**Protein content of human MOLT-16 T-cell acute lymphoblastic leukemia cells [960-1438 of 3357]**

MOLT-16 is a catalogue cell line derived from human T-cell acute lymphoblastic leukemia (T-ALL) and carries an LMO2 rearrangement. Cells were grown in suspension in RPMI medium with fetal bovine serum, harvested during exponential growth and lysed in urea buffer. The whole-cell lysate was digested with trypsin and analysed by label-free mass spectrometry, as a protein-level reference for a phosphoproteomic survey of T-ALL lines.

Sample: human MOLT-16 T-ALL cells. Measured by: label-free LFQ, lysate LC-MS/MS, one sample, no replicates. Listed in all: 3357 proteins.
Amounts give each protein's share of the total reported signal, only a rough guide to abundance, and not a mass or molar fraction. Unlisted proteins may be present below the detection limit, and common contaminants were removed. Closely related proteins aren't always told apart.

ECH1 [Q13011]: 130 ppm; CNOT1 [A5YKK6]: 130 ppm; ZNF207 [O43670]: 130 ppm; BLMH [Q13867]: 130 ppm; PML [P29590]: 130 ppm; EIF3H [O15372]: 130 ppm; BCAP31 [P51572]: 130 ppm; EIF3J [O75822]: 130 ppm; STOML2 [Q9UJZ1]: 130 ppm; UMPS [P11172]: 130 ppm; CHERP [Q8IWX8]: 130 ppm; PPP6C [O00743]: 130 ppm; SEC23B [Q15437]: 130 ppm; SGTA [O43765]: 130 ppm; UCHL3 [P15374]: 130 ppm; PACSIN2 [Q9UNF0]: 130 ppm; PDS5B [Q9NTI5]: 120 ppm; SUMO1 [P63165]: 120 ppm.
WDR77 [Q9BQA1]: 120 ppm; PPA2 [Q9H2U2]: 120 ppm; SRSF5 [Q13243]: 120 ppm; TOMM40 [O96008]: 120 ppm; MOB1A [Q9H8S9]: 120 ppm; RRBP1/NIN [Q9P2E9]: 120 ppm; PRPF40A/PRPF40B [O75400]: 120 ppm; CALU [O43852]: 120 ppm; ELOB [Q15370]: 120 ppm; PSMB4 [P28070]: 120 ppm; MAPRE2 [Q15555]: 120 ppm; MAP2K1 [Q02750]: 120 ppm; DDX19A/DDX19B/DDX25 [Q9NUU7]: 120 ppm; XPOT [O43592]: 120 ppm; GTPBP4 [Q9BZE4]: 120 ppm; NIPSNAP1 [Q9BPW8]: 120 ppm; KCNAB2/KCNAB1 [Q13303]: 120 ppm; RFC5 [P40937]: 120 ppm.
NCAPH [Q15003]: 120 ppm; ABCF2 [Q9UG63]: 120 ppm; NDUFS1 [P28331]: 120 ppm; RFC2 [P35250]: 120 ppm; APOBEC3G/APOBEC3F [Q9HC16]: 120 ppm; PSMD10 [O75832]: 120 ppm; CCAR1 [Q8IX12]: 120 ppm; COPS6 [Q7L5N1]: 120 ppm; TIAL1 [Q01085]: 120 ppm; EFHD2/EFHD1 [Q96C19]: 120 ppm; SACM1L [Q9NTJ5]: 120 ppm; DCTN1 [Q14203]: 120 ppm; TAF15 [Q92804]: 120 ppm; GRSF1 [Q12849]: 120 ppm; GSS [P48637]: 120 ppm; TXNDC17 [Q9BRA2]: 120 ppm; AIMP2 [Q13155]: 120 ppm; ABHD10 [Q9NUJ1]: 120 ppm.
UBE2C [O00762]: 120 ppm; MYBBP1A [Q9BQG0]: 120 ppm; GLRX [P35754]: 120 ppm; BLVRA [P53004]: 110 ppm; SON [P18583]: 110 ppm; SF3B6 [Q9Y3B4]: 110 ppm; PSMD8 [P48556]: 110 ppm; SF3B5 [Q9BWJ5]: 110 ppm; METAP2 [P50579]: 110 ppm; CIAPIN1 [Q6FI81]: 110 ppm; RFC3 [P40938]: 110 ppm; FLII [Q13045]: 110 ppm; LRRC47 [Q8N1G4]: 110 ppm; RRP1B [Q14684]: 110 ppm; CNPY2 [Q9Y2B0]: 110 ppm; MAPK14 [Q16539]: 110 ppm; CHCHD3 [Q9NX63]: 110 ppm; CAPNS1/CAPNS2 [P04632]: 110 ppm.
MYH10 [P35580]: 110 ppm; BAG6 [P46379]: 110 ppm; SMARCC2 [Q8TAQ2]: 110 ppm; OGT [O15294]: 110 ppm; HMOX2 [P30519]: 110 ppm; OPA1 [O60313]: 110 ppm; VPS4B [O75351]: 110 ppm; PGAM5 [Q96HS1]: 110 ppm; ACAP1 [Q15027]: 110 ppm; WDR12 [Q9GZL7]: 110 ppm; PFDN5 [Q99471]: 110 ppm; WDR5 [P61964]: 110 ppm; PFDN2 [Q9UHV9]: 110 ppm; DRG1 [Q9Y295]: 110 ppm; KIF11 [P52732]: 110 ppm; CTBP1 [Q13363]: 110 ppm; NDUFAB1 [O14561]: 110 ppm; ERP44 [Q9BS26]: 110 ppm.
NOLC1 [Q14978]: 110 ppm; PPP1R12A/PPP1R12B [O14974]: 110 ppm; NSFL1C [Q9UNZ2]: 110 ppm; AP2A1 [O95782]: 110 ppm; DYNC1LI1 [Q9Y6G9]: 110 ppm; EEF1E1 [O43324]: 110 ppm; MT-CO2 [P00403]: 110 ppm; NCAPG [Q9BPX3]: 110 ppm; CLNS1A [P54105]: 110 ppm; TNPO3 [Q9Y5L0]: 110 ppm; TBL3 [Q12788]: 110 ppm; TSN [Q15631]: 110 ppm; PLCG1 [P19174]: 110 ppm; RFC4 [P35249]: 110 ppm; BRIX1 [Q8TDN6]: 110 ppm; LSM2 [Q9Y333]: 110 ppm; POLR2A [P24928]: 110 ppm; PNPT1 [Q8TCS8]: 110 ppm.
ZFR [Q96KR1]: 110 ppm; GTSF1 [Q8WW33]: 110 ppm; LUC7L3 [O95232]: 110 ppm; HK2/HK3/HKDC1 [P52789]: 110 ppm; NUP98 [P52948]: 110 ppm; ERGIC1 [Q969X5]: 110 ppm; PSMB6 [P28072]: 100 ppm; NUP153 [P49790]: 100 ppm; PDCD11 [Q14690]: 100 ppm; UBQLN1 [Q9UMX0]: 100 ppm; PPIH [O43447]: 100 ppm; CLTA [P09496]: 100 ppm; LMAN2 [Q12907]: 100 ppm; METAP1 [P53582]: 100 ppm; ATP5PF [P18859]: 100 ppm; UBE2M [P61081]: 100 ppm; SH3BGRL [O75368]: 100 ppm; RNPS1 [Q15287]: 100 ppm.
ELF1/ELF4 [P32519]: 100 ppm; PREP [P48147]: 100 ppm; ACSL4 [O60488]: 100 ppm; PDAP1 [Q13442]: 100 ppm; MANF [P55145]: 100 ppm; PSMA2 [P25787]: 100 ppm; ACO1/PDE2A [P21399]: 100 ppm; MTHFD1L [Q6UB35]: 100 ppm; PAPSS1 [O43252]: 100 ppm; WIPF1 [O43516]: 100 ppm; CYB5B [O43169]: 100 ppm; RAVER1 [Q8IY67]: 100 ppm; PTPN7 [P35236]: 100 ppm; PLRG1 [O43660]: 100 ppm; UBE2K [P61086]: 100 ppm; TBL1XR1 [Q9BZK7]: 100 ppm; MTHFD2 [P13995]: 99 ppm; ACP1 [P24666]: 99 ppm.
TMED9 [Q9BVK6]: 99 ppm; WDR43 [Q15061]: 99 ppm; EHD1 [Q9H4M9]: 99 ppm; DCTPP1 [Q9H773]: 99 ppm; ARF4 [P18085]: 99 ppm; GALK1 [P51570]: 99 ppm; WDHD1 [O75717]: 98 ppm; FAM98B [Q52LJ0]: 98 ppm; STXBP2 [Q15833]: 98 ppm; CASP3 [P42574]: 98 ppm; MTCH2 [Q9Y6C9]: 98 ppm; RBM12 [Q9NTZ6]: 98 ppm; VASP [P50552]: 97 ppm; HMGN2/HMGN3 [P05204]: 97 ppm; STT3B [Q8TCJ2]: 97 ppm; DLST [P36957]: 97 ppm; SART1 [O43290]: 97 ppm; MCMBP [Q9BTE3]: 97 ppm.
FAM120A/FAM120A2P [Q9NZB2]: 97 ppm; SRPK1/SRPK3 [Q96SB4]: 97 ppm; LYPLA1 [O75608]: 97 ppm; SMARCE1 [Q969G3]: 97 ppm; SEC22B [O75396]: 96 ppm; BAG2 [O95816]: 96 ppm; STAG2/STAG3 [Q8N3U4]: 96 ppm; OXSR1 [O95747]: 96 ppm; LPXN [O60711]: 95 ppm; YTHDF2 [Q9Y5A9]: 95 ppm; COX6A1 [P12074]: 95 ppm; ATP6V1B2/ATP6V1B1 [P21281]: 94 ppm; ATAD2 [Q6PL18]: 94 ppm; ESYT2 [A0FGR8]: 94 ppm; KPNA4 [O00629]: 94 ppm; DSTN [P60981]: 94 ppm; IL16 [Q14005]: 94 ppm; TECR [Q9NZ01]: 93 ppm.
GALM [Q96C23]: 93 ppm; COPZ1 [P61923]: 93 ppm; PCNP [Q8WW12]: 93 ppm; HDLBP [Q00341]: 93 ppm; SMARCD2 [Q92925]: 93 ppm; GEMIN5 [Q8TEQ6]: 93 ppm; SEC24C [P53992]: 93 ppm; TTC1 [Q99614]: 92 ppm; PPID [Q08752]: 92 ppm; TOMM22 [Q9NS69]: 92 ppm; GAR1 [Q9NY12]: 92 ppm; SNW1 [Q13573]: 92 ppm; SNRPA [P09012]: 91 ppm; DNAJB1 [P25685]: 91 ppm; QPRT [Q15274]: 91 ppm; SDCBP [O00560]: 91 ppm; PES1 [O00541]: 91 ppm; OSBP/OSBP2 [P22059]: 91 ppm.
DDX23 [Q9BUQ8]: 91 ppm; SEC63 [Q9UGP8]: 90 ppm; DNAJB11 [Q9UBS4]: 90 ppm; SUPT6H [Q7KZ85]: 90 ppm; PRPF4 [O43172]: 89 ppm; CDK2 [P24941]: 89 ppm; SF3A2 [Q15428]: 89 ppm; CARHSP1 [Q9Y2V2]: 89 ppm; ELOVL5 [Q9NYP7]: 89 ppm; ZNF326 [Q5BKZ1]: 89 ppm; MBNL1 [Q9NR56]: 89 ppm; RAD21/RAD21L1 [O60216]: 89 ppm; POLD1 [P28340]: 89 ppm; NAA50 [Q9GZZ1]: 89 ppm; HTATSF1 [O43719]: 88 ppm; ASF1A [Q9Y294]: 88 ppm; GTF2F2 [P13984]: 88 ppm; CSNK2A2 [P19784]: 88 ppm.
MRTO4 [Q9UKD2]: 88 ppm; ATL3 [Q6DD88]: 88 ppm; XPO5 [Q9HAV4]: 88 ppm; NFKB1 [P19838]: 88 ppm; HNRNPLL [Q8WVV9]: 87 ppm; AHCYL1 [O43865]: 87 ppm; GRHPR [Q9UBQ7]: 87 ppm; VTA1 [Q9NP79]: 87 ppm; ADD1 [P35611]: 87 ppm; ARHGAP1 [Q07960]: 87 ppm; ELAC2 [Q9BQ52]: 87 ppm; CMPK1 [P30085]: 86 ppm; PPP6R1 [Q9UPN7]: 86 ppm; CPSF3 [Q9UKF6]: 86 ppm; CRKL [P46109]: 86 ppm; COPS3 [Q9UNS2]: 86 ppm; RTTN [Q86VV8]: 86 ppm; CHTOP [Q9Y3Y2]: 86 ppm.
LEF1/TCF7L2 [Q9UJU2]: 86 ppm; THYN1 [Q9P016]: 85 ppm; PDCD6 [O75340]: 85 ppm; MRPL12 [P52815]: 85 ppm; MARCKSL1 [P49006]: 85 ppm; PRKCD [Q05655]: 85 ppm; CLINT1 [Q14677]: 85 ppm; NMT1 [P30419]: 85 ppm; NRDC [O43847]: 85 ppm; NDUFB10 [O96000]: 85 ppm; UBE2D3 [P61077]: 84 ppm; THOP1 [P52888]: 84 ppm; BID [P55957]: 84 ppm; GNAI3/GNAO1/GNAT1/… [P08754]: 84 ppm; HMGN5 [P82970]: 84 ppm; FAH [P16930]: 84 ppm; PPAT [Q06203]: 84 ppm; HMGN1 [P05114]: 84 ppm.
BPNT1 [O95861]: 83 ppm; COMT [P21964]: 83 ppm; RAB21 [Q9UL25]: 83 ppm; OGDH [Q02218]: 83 ppm; DHX30 [Q7L2E3]: 82 ppm; LANCL1 [O43813]: 82 ppm; GBE1 [Q04446]: 82 ppm; LYAR [Q9NX58]: 82 ppm; KLC1 [Q07866]: 82 ppm; INPP5D/CLNK [Q92835]: 82 ppm; PTPN1 [P18031]: 82 ppm; TRMT112 [Q9UI30]: 82 ppm; RAB2A [P61019]: 82 ppm; PPP1CB [P62140]: 81 ppm; XPO7 [Q9UIA9]: 81 ppm; SNX3 [O60493]: 81 ppm; KIFC1 [Q9BW19]: 81 ppm; PRPF31 [Q8WWY3]: 80 ppm.
SMAP [O00193]: 80 ppm; UBE2O [Q9C0C9]: 80 ppm; TCOF1 [Q13428]: 80 ppm; IARS2 [Q9NSE4]: 80 ppm; TRMT10C [Q7L0Y3]: 80 ppm; COPS2 [P61201]: 80 ppm; DTYMK [P23919]: 80 ppm; BZW2 [Q9Y6E2]: 80 ppm; ETHE1 [O95571]: 80 ppm; BCAS2 [O75934]: 79 ppm; IK [Q13123]: 79 ppm; PDE12 [Q6L8Q7]: 79 ppm; PPP2R2A/PPP2R2C/PPP2R2B [P63151]: 79 ppm; STIM1/STIM2 [Q13586]: 79 ppm; HNRNPH2 [P55795]: 78 ppm; GLUL [P15104]: 78 ppm; SKIC8 [Q9GZS3]: 78 ppm; UBA3 [Q8TBC4]: 78 ppm.
HELLS [Q9NRZ9]: 78 ppm; NANS [Q9NR45]: 78 ppm; CTNNBL1 [Q8WYA6]: 78 ppm; LETM1 [O95202]: 78 ppm; KIF2C [Q99661]: 77 ppm; HEATR1 [Q9H583]: 77 ppm; PPIL1 [Q9Y3C6]: 77 ppm; PTPN11 [Q06124]: 77 ppm; MCCC2 [Q9HCC0]: 77 ppm; SRPRB [Q9Y5M8]: 77 ppm; LSM6 [P62312]: 77 ppm; PYM1 [Q9BRP8]: 77 ppm; ANXA4 [P09525]: 76 ppm; PSMB7 [Q99436]: 76 ppm; PRPS1 [P60891]: 76 ppm; ADNP [Q9H2P0]: 76 ppm; MYG1 [Q9HB07]: 76 ppm; PRKACB [P22694]: 76 ppm.
GSTK1 [Q9Y2Q3]: 76 ppm; UBE2T [Q9NPD8]: 76 ppm; PCM1 [Q15154]: 76 ppm; GRWD1 [Q9BQ67]: 75 ppm; EBP [Q15125]: 75 ppm; RCN1 [Q15293]: 75 ppm; RAD50 [Q92878]: 75 ppm; ATP5MG [O75964]: 75 ppm; TMEM33 [P57088]: 75 ppm; VPS13C [Q709C8]: 75 ppm; LSM4 [Q9Y4Z0]: 75 ppm; IDH3B [O43837]: 75 ppm; GATAD2A [Q86YP4]: 75 ppm; SP140L/SP140 [Q9H930]: 75 ppm; PDCD10 [Q9BUL8]: 75 ppm; SUCLG2 [Q96I99]: 75 ppm; SNRPB2 [P08579]: 74 ppm; TERF2IP [Q9NYB0]: 74 ppm.
HSPBP1 [Q9NZL4]: 74 ppm; NOMO2/NOMO3 [Q5JPE7]: 74 ppm; RUNX1 [Q01196]: 74 ppm; DNAJC7 [Q99615]: 74 ppm; USP9X/USP9Y [Q93008]: 74 ppm; PPP6R3 [Q5H9R7]: 74 ppm; FADS2 [O95864]: 73 ppm; JPT2 [Q9H910]: 73 ppm; LAMP1 [P11279]: 73 ppm; MLEC [Q14165]: 73 ppm; IPO4 [Q8TEX9]: 73 ppm; NUP54 [Q7Z3B4]: 73 ppm; LNPEP [Q9UIQ6]: 72 ppm; PMPCA [Q10713]: 72 ppm; SEH1L [Q96EE3]: 72 ppm; RNASEH2A [O75792]: 72 ppm; FNBP1 [Q96RU3]: 72 ppm; USP39 [Q53GS9]: 72 ppm.
UNC45A [Q9H3U1]: 71 ppm; SEC61A1/SEC61A2 [P61619]: 71 ppm; IDE [P14735]: 71 ppm; GET3 [O43681]: 71 ppm; NXF1 [Q9UBU9]: 71 ppm; WDR36 [Q8NI36]: 71 ppm; CLUH/PCDHAC2 [O75153]: 71 ppm; AP1B1 [Q10567]: 71 ppm; SMNDC1 [O75940]: 70 ppm; GATD3 [P0DPI2]: 70 ppm; NUP214 [P35658]: 70 ppm; DDX47 [Q9H0S4]: 69 ppm; TXNDC12 [O95881]: 69 ppm; FTSJ3 [Q8IY81]: 69 ppm; MCTS1 [Q9ULC4]: 69 ppm; COX7A2 [P14406]: 69 ppm; TBCB [Q99426]: 69 ppm; BCCIP [Q9P287]: 69 ppm.
LARP1/LARP1B [Q6PKG0]: 69 ppm; TIMM44 [O43615]: 69 ppm; APMAP [Q9HDC9]: 69 ppm; ACAA1 [P09110]: 69 ppm; PPP1R7 [Q15435]: 69 ppm; EBNA1BP2 [Q99848]: 69 ppm; POLR2H [P52434]: 68 ppm; NUP133 [Q8WUM0]: 68 ppm; KIF2A/KIF2B [O00139]: 68 ppm; NHP2 [Q9NX24]: 68 ppm; CLIC4 [Q9Y696]: 68 ppm; PTBP3 [O95758]: 68 ppm; CARS1 [P49589]: 68 ppm; PSMD5 [Q16401]: 67 ppm; UQCRB [P14927]: 67 ppm; SMS [P52788]: 67 ppm; NDUFA4 [O00483]: 67 ppm; ARF6 [P62330]: 67 ppm.
YLPM1 [P49750]: 67 ppm; RNASEH2B [Q5TBB1]: 67 ppm; SQOR [Q9Y6N5]: 67 ppm; GNL3 [Q9BVP2]: 67 ppm; NIT2 [Q9NQR4]: 67 ppm; SF3B4 [Q15427]: 67 ppm; AKR7A2/AKR7L/AKR7A3 [O43488]: 66 ppm; STK4 [Q13043]: 66 ppm; STK10 [O94804]: 66 ppm; COX17 [Q14061]: 66 ppm; MYDGF [Q969H8]: 66 ppm; PPT1 [P50897]: 66 ppm; SUCLA2 [Q9P2R7]: 66 ppm; TMEM109 [Q9BVC6]: 66 ppm; NUDCD1 [Q96RS6]: 66 ppm; RNF20 [Q5VTR2]: 66 ppm; TOR1AIP1 [Q5JTV8]: 66 ppm; NUP160 [Q12769]: 66 ppm.
EXOSC10 [Q01780]: 66 ppm; ITPA [Q9BY32]: 66 ppm; TPX2 [Q9ULW0]: 66 ppm; USP10 [Q14694]: 65 ppm; SAMM50 [Q9Y512]: 65 ppm; NDUFA8 [P51970]: 65 ppm; UBR7 [Q8N806]: 65 ppm; AASDHPPT [Q9NRN7]: 65 ppm; EIF2AK2 [P19525]: 64 ppm; UBAP2 [Q5T6F2]: 64 ppm; GRAP2 [O75791]: 64 ppm; APPL1 [Q9UKG1]: 64 ppm; CSTB [P04080]: 64 ppm; SLC16A1 [P53985]: 64 ppm; PFDN1 [O60925]: 64 ppm; FIP1L1 [Q6UN15]: 64 ppm; ITGA4 [P13612]: 64 ppm; IRF2BP2 [Q7Z5L9]: 64 ppm.
NOC2L [Q9Y3T9]: 64 ppm; SNX2 [O60749]: 64 ppm; RANBP3 [Q9H6Z4]: 64 ppm; DEF6 [Q9H4E7]: 64 ppm; ASNS [P08243]: 64 ppm; PLEC [Q15149]: 63 ppm; RO60 [P10155]: 63 ppm; ACOX1 [Q15067]: 63 ppm; CPSF1 [Q10570]: 63 ppm; RTF1 [Q92541]: 63 ppm; SDF2L1 [Q9HCN8]: 63 ppm; STT3A [P46977]: 63 ppm; PBRM1 [Q86U86]: 63 ppm; PPP2R1B [P30154]: 63 ppm; GRK2 [P25098]: 63 ppm; TICAM2/TMED7 [Q86XR7]: 63 ppm; ANKLE2 [Q86XL3]: 63 ppm; UFC1 [Q9Y3C8]: 62 ppm.
POLA1 [P09884]: 62 ppm; UBASH3B [Q8TF42]: 62 ppm; FDFT1 [P37268]: 62 ppm; SNX6/SNX32 [Q9UNH7]: 62 ppm; DCPS [Q96C86]: 62 ppm; IMPA1 [P29218]: 62 ppm; MMS19 [Q96T76]: 62 ppm; ILKAP [Q9H0C8]: 62 ppm; LGALS9/LGALS9B/LGALS9C [O00182]: 62 ppm; POLDIP3 [Q9BY77]: 62 ppm; ZC3H15 [Q8WU90]: 62 ppm; SH3KBP1 [Q96B97]: 61 ppm; SCAMP3 [O14828]: 61 ppm; ABCD3 [P28288]: 61 ppm; DYNLRB1/DYNLRB2 [Q9NP97]: 61 ppm; NAE1 [Q13564]: 61 ppm; CIAO1 [O76071]: 61 ppm; ATOX1 [O00244]: 61 ppm.
SSR4 [P51571]: 61 ppm; PBK [Q96KB5]: 61 ppm; TCF7 [P36402]: 61 ppm; LSM14A [Q8ND56]: 61 ppm; GALE [Q14376]: 60 ppm; CYB5R3 [P00387]: 60 ppm; BIN2 [Q9UBW5]: 60 ppm; PYCARD [Q9ULZ3]: 60 ppm; OSTF1 [Q92882]: 60 ppm; CSTF1 [Q05048]: 60 ppm; TUBG1/TUBG2 [P23258]: 60 ppm; SCCPDH [Q8NBX0]: 60 ppm; PSMD9 [O00233]: 60 ppm; TFG [Q92734]: 60 ppm; RB1 [P06400]: 60 ppm; UBQLN4 [Q9NRR5]: 60 ppm; GORASP2 [Q9H8Y8]: 60 ppm; TACC3 [Q9Y6A5]: 60 ppm.
TIPRL [O75663]: 60 ppm; NUP107 [P57740]: 59 ppm; CLPP [Q16740]: 59 ppm; ADK [P55263]: 59 ppm; RBM26 [Q5T8P6]: 59 ppm; DCXR [Q7Z4W1]: 59 ppm; CUL3 [Q13618]: 59 ppm; BCAT2 [O15382]: 59 ppm; SUCLG1 [P53597]: 59 ppm; TSFM [P43897]: 59 ppm; CHMP4B [Q9H444]: 59 ppm.